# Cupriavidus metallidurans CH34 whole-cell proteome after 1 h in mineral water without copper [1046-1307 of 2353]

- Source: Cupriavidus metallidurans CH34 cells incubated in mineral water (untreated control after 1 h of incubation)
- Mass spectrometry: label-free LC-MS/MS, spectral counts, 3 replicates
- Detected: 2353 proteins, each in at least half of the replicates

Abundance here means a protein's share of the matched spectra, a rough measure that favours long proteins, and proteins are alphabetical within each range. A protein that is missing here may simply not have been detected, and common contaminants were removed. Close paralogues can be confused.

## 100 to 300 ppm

| Gene | Protein |
| --- | --- |
| alr | Alanine racemase |
| amn | AMP nucleosidase |
| anmK | Anhydro-N-acetylmuramic acid kinase |
| arp3 | Ankyrin repeat protein (ANK) |
| atpE | ATP synthase subunit c |
| bcsC | Cellulose synthase subunit C |
| bcsE | Probable protease involved in cellulose biosynthesis |
| bcsG | Putative endoglucanase involved in cellulose biosynthesis |
| bglX | Beta-D-glucoside glucohydrolase, periplasmic |
| bhmT | Homocysteine S-methyltransferase |
| btuR | Corrinoid adenosyltransferase |
| bvgA | Two component transcriptional regulator, LuxR family (Receiver domain) (BvgA-like) |
| catD2 | 3-oxoadipate enol-lactonase |
| cbbE2 | Ribulose-phosphate 3-epimerase |
| cbbJ1 | Triosephosphate isomerase |
| cca | Multifunctional CCA protein |
| ccoN | Cytochrome-c oxidase |
| cheB2 | Protein-glutamate methylesterase/protein-glutamine glutaminase 2 |
| chnA | Cyclohexanol dehydrogenase (Protein belongs to CMGI-2) |
| cobD | Cobalamin biosynthesis protein CobD |
| codA | Cytosine deaminase |
| copB2 | Copper resistance protein B |
| copF | p-Type ATPase involved in Cu(I) efflux CopF |
| coxG | Carbon monoxide dehydrogenase accessory protein |
| coxI | Carbon monoxide dehydrogenase accessory protein |
| coxS | Putative carbon monoxide dehydrogenase, 2Fe-2S iron-sulfur small subunit |
| cspA | Major cold shock protein |
| ctpF | Cation-transporting ATPase F |
| cyaY | Iron-sulfur cluster assembly protein CyaY |
| cyoA | Ubiquinol oxidase subunit 2 |
| cysB | DNA-binding protein transcriptional dual regulator, O-acetyl-L-serine-binding protein |
| cysD | ATP-sulfurylase small subunit |
| cysN | Sulfate adenylyltransferase |
| czcA | Cobalt-zinc-cadmium resistance protein CzcA |
| czcB | Cobalt-zinc-cadmium resistance protein CzcB |
| def | Peptide deformylase |
| elaB | Uncharacterized protein |
| fdxA | Ferredoxin |
| fliC2 | Flagellin |
| folB | Dihydroneopterin aldolase |
| folK | 2-amino-4-hydroxy-6-hydroxymethyldihydropteridine pyrophosphokinase |
| frmC | S-formylglutathione hydrolase |
| ftsY | Signal recognition particle receptor FtsY |
| garL | Alpha-dehydro-beta-deoxy-D-glucarate aldolase |
| glcF | Glycolate oxidase iron-sulfur subunit |
| glk | Glucokinase |
| gloA | Aldoketomutase |
| gloB | Hydroxyacylglutathione hydrolase |
| gmk | Guanylate kinase |
| gph | Phosphoglycolate phosphatase |
| gspE | Type II secretion system protein E |
| gspG | Type II secretion system core protein G |
| gspL | General secretion pathway protein L |
| h | Glutathione S-transferase |
| hemY | Uncharacterized enzyme of heme biosynthesis |
| hflX | GTPase HflX |
| hmgA | Homogentisate 1,2-dioxygenase |
| holA | DNA polymerase III subunit delta |
| holB | DNA polymerase III, delta prime subunit |
| hpnN | Putative transporter, exporter RND family |
| hyi1 | Hydroxypyruvate isomerase |
| hypA | Hydrogenase maturation factor HypA |
| hypB1 | HypB1 GTP hydrolase involved in nickel liganding into hydrogenases (CMGI-2) |
| hypD1 | Hydrogenase maturation factor |
| iorA | Isoquinoline 1-oxidoreductase subunit alpha |
| lapB | Lipopolysaccharide assembly protein B |
| livM1 | Leucine/isoleucine/valine transporter subunit, membrane component of ABC superfamily |
| lldP | L-lactate permease |
| lolB | Outer-membrane lipoprotein LolB |
| lptA | Lipopolysaccharide export system protein LptA |
| lpxK | Tetraacyldisaccharide 4'-kinase |
| mdoG | Glucans biosynthesis protein G |
| merA'' | Mercuric reductase |
| minE | Cell division topological specificity factor |
| mltA | Murein hydrolase A |
| mltB | Membrane-bound lytic murein transglycosylase B |
| mmfD | Secreted protein (Tn6048) |
| mmfR | Two component transcriptional regulator, winged helix family (Tn6048) |
| modE | DNA-binding transcriptional dual regulator |
| mraZ | Transcriptional regulator MraZ |
| mutL | DNA mismatch repair protein MutL |
| nadA | Quinolinate synthase A |
| ndh | FAD-dependent pyridine nucleotide-disulphide oxidoreductase |
| nit | Nitrilase |
| nuoJ | NADH-quinone oxidoreductase subunit J |
| nusB | Transcription antitermination protein NusB |
| ompW1 | Porin, OmpW family |
| parB | Plasmid partition protein |
| parE | DNA topoisomerase 4 subunit B |
| pcp1 | Pyrrolidone-carboxylate peptidase |
| pdhA | Pyruvate dehydrogenase E1 component subunit alpha |
| pdxA | 4-hydroxythreonine-4-phosphate dehydrogenase |
| pgl | 6-phosphogluconolactonase |
| phaB3 | Acetoacetyl-CoA reductase |
| phcA | Transcriptional regulator, LysR-family |
| pilC | Type IV pilus assembly protein PilC |
| pilH | Type IV pilus response regulator PilH |
| pilO | Type IV pilus assembly protein PilO |
| plsX | Phosphate acyltransferase |
| prmB | 50S ribosomal protein L3 glutamine methyltransferase |
| proB | Glutamate 5-kinase |
| pspE2 | Rhodanese-related sulfurtransferase |
| pstC | Phosphate transport system permease protein |
| purN | Phosphoribosylglycinamide formyltransferase |
| purU | Formyltetrahydrofolate deformylase |
| pxpA | 5-oxoprolinase subunit A |
| pykA2 | Pyruvate kinase |
| qseB | DNA-binding response regulator in two-component regulatory system with QseC |
| queA | S-adenosylmethionine:tRNA ribosyltransferase-isomerase |
| radA | DNA repair protein RadA |
| rbn | UPF0761 membrane protein Rmet_1131 |
| recR | Recombination protein RecR |
| rfbD | dTDP-4-dehydrorhamnose reductase |
| ribD | Riboflavin biosynthesis protein RibD |
| rimP | Ribosome maturation factor RimP |
| rlmB | 23S rRNA (guanosine-2'-O-)-methyltransferase RlmB |
| rluD | 23S rRNA pseudouridine synthase |
| Rmet_0005 | Putative metal-dependent amidohydrolase (TAT secreted) |
| Rmet_0018 | Glutathione peroxidase |
| Rmet_0056 | DUF484 family protein |
| Rmet_0069 | Putative lipoprotein |
| Rmet_0070 | ABC-type transporter, periplasmic component |
| Rmet_0077 | Ferritin-like domain-containing protein |
| Rmet_0123 | Outer membrane receptor, TonB dependent |
| Rmet_0151 | Predicted esterase of the alpha-beta hydrolase superfamily |
| Rmet_0168 | PGDYG protein |
| Rmet_0177 | Putative NAD-dependent epimerase/dehydratase |
| Rmet_0223 | Putative SAM-dependent methyltransferase |
| Rmet_0226 | Putative hydrolase of the alpha/beta superfamily |
| Rmet_0294 | Putative GTPase |
| Rmet_0306 | LPS export ABC transporter periplasmic protein LptC |
| Rmet_0346 | Aminotransferase |
| Rmet_0369 | ABC-type transporter, ATPase and permease components |
| Rmet_0370 | GBBH-like_N domain-containing protein |
| Rmet_0435 | Predicted phosphotransferase to Ser/Thr protein kinases |
| Rmet_0492 | zf-CHCC domain-containing protein |
| Rmet_0528 | Putative DNA-binding transcriptional regulator (LysR-family) |
| Rmet_0578 | ABC_trans_aux domain-containing protein |
| Rmet_0638 | Metallophosphoesterase |
| Rmet_0687 | Probable lipoprotein transmembrane putative exported protein |
| Rmet_0733 | Deacetylase, histone deacetylase family |
| Rmet_0779 | dTTP/UTP pyrophosphatase |
| Rmet_0798 | Putative Pirin-related protein |
| Rmet_0801 | Putative glycine betaine/carnitine/choline ABC transporter, permease component: QAT family |
| Rmet_0847 | Serine protease |
| Rmet_0864 | DUF2252 domain-containing protein |
| Rmet_0867 | GGDEF family protein |
| Rmet_0942 | Putative ADP-ribose pyrophosphatase |
| Rmet_0980 | Lipoprotein transmembrane |
| Rmet_0984 | VWA domain-containing protein |
| Rmet_0985 | N-acetyltransferase (GCN5-related) |
| Rmet_1048 | Alpha-E domain-containing protein |
| Rmet_1063 | Ferredoxin--NADP reductase 1 |
| Rmet_1064 | Putative metal-dependent phosphoesterase (PHP family) |
| Rmet_1065 | Putative translation factor (SUA5) |
| Rmet_1155 | DUF411 domain-containing protein |
| Rmet_1203 | Putative nitroreductase |
| Rmet_1205 | Transcriptional regulator, IclR family |
| Rmet_1582 | 4HBT domain-containing protein |
| Rmet_1589 | Ergothioneine biosynthesis protein EgtB |
| Rmet_1595 | DUF4136 domain-containing protein |
| Rmet_1641 | Cyclase family protein |
| Rmet_1700 | RNA-binding protein |
| Rmet_1706 | Surface antigen domain-containing protein |
| Rmet_1798 | Activator of Hsp90 ATPase homologue 1/2-like C-terminal domain-containing protein |
| Rmet_1846 | SDR family oxidoreductase |
| Rmet_1851 | Short-chain dehydrogenase/reductase SDR |
| Rmet_1852 | Acyl-CoA dehydrogenase |
| Rmet_1971 | Uncharacterized protein |
| Rmet_2063 | Rhodanese-related sulfurtransferase |
| Rmet_2064 | Putative competence-damage protein |
| Rmet_2095 | Phosphoribosyltransferase (PRTase) |
| Rmet_2121 | ABC-type transporter, ATPase component: NitT family |
| Rmet_2128 | Nucleoid-associated protein Rmet_2128 |
| Rmet_2149 | Metallo-beta-lactamase family protein |
| Rmet_2176 | L-ornithine N(alpha)-acyltransferase |
| Rmet_2255 | Cellulose biosynthesis protein, putative |
| Rmet_2340 | Nucleotidyltransferase |
| Rmet_2640 | Putative outer membrane biogenesis protein (YhjG-like) |
| Rmet_2820 | ABC-type transporter, periplasmic component: HAAT family |
| Rmet_2832 | Uncharacterized protein |
| Rmet_2985 | Putative barstar (Ribonuclease inhibitor) |
| Rmet_3017 | Ferric reductase, Oxidoreductase FAD/NAD(P)-binding protein |
| Rmet_3043 | Uncharacterized protein |
| Rmet_3056 | Exoribonuclease II (RNB)-family protein |
| Rmet_3202 | Uncharacterized protein |
| Rmet_3232 | GTP cyclohydrolase 1 type 2 homolog |
| Rmet_3238 | Diadenosine tetraphosphate (Ap4A) hydrolase or other HIT (Histidine triad) family hydrolase |
| Rmet_3283 | ResB-like cytochrome c maturation protein |
| Rmet_3284 | Cytochrome c4 |
| Rmet_3374 | DUF1835 domain-containing protein |
| Rmet_3421 | DrsE domain-containing protein |
| Rmet_3442 | Acetylornithine deacetylase/succinyl-diaminopimelate desuccinylase related protein |
| Rmet_3487 | Tetratricopeptide repeat protein |
| Rmet_3492 | Esterase/lipase |
| Rmet_3616 | Osmotically inducible protein (OsmC-like) |
| Rmet_3670 | Short-chain dehydrogenase/reductase SDR |
| Rmet_3815 | L,D-TPase catalytic domain-containing protein |
| Rmet_3946 | DUF3300 domain-containing protein |
| Rmet_3967 | Putative response regulator of a two-component system |
| Rmet_3974 | Putative diguanylate cyclase/phosphodiesterase |
| Rmet_3976 | ABC-type branched-chain amino acid transport systems, livK-like periplasmic component |
| Rmet_4030 | VOC domain-containing protein |
| Rmet_4162 | Response regulator, OmpR-family |
| Rmet_4196 | 2-hydroxychromene-2-carboxylate isomerase |
| Rmet_4431 | 6-phosphogluconate dehydrogenase, NAD-binding |
| Rmet_4510 | Membrane fusion protein of efflux pump HlyD family |
| Rmet_4571 | DUF1688 family protein |
| Rmet_4775 | Putative ABC transporter substrate binding protein |
| Rmet_4782 | Putative aldo/keto reductase, oxydireductase |
| Rmet_4787 | Putative amidase |
| Rmet_4872 | BON domain-containing protein |
| Rmet_4909 | TetR/AcrR family transcriptional regulator |
| Rmet_4925 | 4-hydroxyphenylpyruvate dioxygenase, oxidoreductase protein |
| Rmet_4945 | PRC domain-containing protein |
| Rmet_4957 | AB hydrolase-1 domain-containing protein |
| Rmet_5004 | Antibiotic biosynthesis monooxygenase |
| Rmet_5043 | Phasin_2 domain-containing protein |
| Rmet_5086 | FAD dependent oxidoreductase |
| Rmet_5267 | Putative alpha/beta hydrolase putative prolyl aminopeptidase |
| Rmet_5309 | Histidine kinase |
| Rmet_5335 | Putative metallo-beta-lactamase putative exported protein |
| Rmet_5354 | DUF3300 domain-containing protein |
| Rmet_5406 | Uncharacterized protein |
| Rmet_5432 | Acetyl-CoA acetyltransferase |
| Rmet_5532 | Putative transcriptional regulator, GntR-family (HTH) |
| Rmet_5570 | DUF6630 domain-containing protein |
| Rmet_5638 | DUF4198 domain-containing protein |
| Rmet_5655 | Lipoprotein |
| Rmet_5695 | UPF0173 metal-dependent hydrolase Rmet_5695 |
| Rmet_5743 | AMP-dependent synthetase and ligase, putative acetate-CoA ligase |
| Rmet_5768 | AMP-dependent synthetase and ligase putative o-succinylbenzoate-CoA ligase |
| Rmet_6257 | NACHT domain-containing protein |
| Rmet_6340 | Chlorite dismutase |
| rnk | Regulator of nucleoside diphosphate kinase |
| rpmA | Large ribosomal subunit protein bL27 |
| rpmF | Large ribosomal subunit protein bL32 |
| rpsN | Small ribosomal subunit protein uS14 |
| rsmH | Ribosomal RNA small subunit methyltransferase H |
| ruvA | Holliday junction branch migration complex subunit RuvA |
| sdhC | Succinate dehydrogenase cytochrome b556 subunit |
| silA | SilA, pump of the three components proton antiporter cation efflux system involved in silver, copper resistance |
| silB | SilB,Silver efflux protein, MFP component of the three components proton antiporter metal efflux system |
| sixA | Phosphohistidine phosphatase |
| sspB | ClpXP protease specificity-enhancing factor |
| surE | 5'-nucleotidase SurE |
| tatA | Sec-independent protein translocase protein TatA |
| tdcB | Putative threonine dehydratase |
| thrB | Homoserine kinase |
| trpC | Indole-3-glycerol phosphate synthase |
| tsaD | tRNA N6-adenosine threonylcarbamoyltransferase |
| tyrA | Prephenate dehydrogenase |
| ubiJ | Ubiquinone biosynthesis accessory factor UbiJ |
| ureC | Urease subunit alpha |
| uspA5 | Universal stress protein |
| vsrB | Histidine kinase |
| yadG | Putative transporter subunit: ATP-binding component of ABC superfamily |
| yaeL | Zinc metalloprotease |
| yejA | ABC superfamily transporter subunit (Periplasmic-binding component) |
| yhgF | Putative RNA-binding transcription accessory protein |
| ykgE | Putative hydroxyacid oxidoreductase (Fe-S centre) |
| yrbF | Toluene transporter subunit: ATP-binding component of ABC superfamily |